# INTS13 (Integrator complex subunit 13) in Sus scrofa

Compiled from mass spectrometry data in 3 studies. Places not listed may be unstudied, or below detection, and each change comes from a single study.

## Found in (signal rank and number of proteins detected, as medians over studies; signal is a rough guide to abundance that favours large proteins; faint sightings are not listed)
* granulosa cells | no. 1600 of 3100 (1 study)
* pancreatic ductal organoids | no. 3700 of 8300 (1 study)
* pancreas | no. 4300 of 6900 (1 study)